**Os06g0701400, Large ribosomal subunit protein P3 in Oryza sativa [P56724]**

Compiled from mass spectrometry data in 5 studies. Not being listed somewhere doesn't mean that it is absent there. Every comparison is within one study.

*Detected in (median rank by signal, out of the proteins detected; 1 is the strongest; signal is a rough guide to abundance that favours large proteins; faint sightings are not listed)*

seed: rank 420 of 6000 (1 study)
leaf: rank 500 of 6800 (4 studies, 440 to 3300)
leaf (Oryza sativa with Magnaporthe oryzae): rank 340 of 1600 (1 study)